Title: ybaJ, Uncharacterized methyltransferase YbaJ, Bacillus subtilis

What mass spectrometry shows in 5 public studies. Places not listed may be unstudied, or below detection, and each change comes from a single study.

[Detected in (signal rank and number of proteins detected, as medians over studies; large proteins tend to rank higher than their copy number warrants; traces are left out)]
cultured cells	no. 1100 of 1800 (4 studies, 820 to 1400)
pellicle biofilm	no. 1300 of 2500 (1 study)

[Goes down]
30 min at 54 °C vs before heat shock, ymcA deletion [Bacillus subtilis cultures grown in LB medium at 37 °C]: 3.4-fold (n=3)
transition phase vs late exponential phase, wild type [Bacillus subtilis 168 cells grown in LB]: quantified only in WT late exp. (n=4)
20 h vs 8 h of biofilm growth [pellicle biofilm of Bacillus subtilis NCIB 3610]: 1.6-fold (n=3)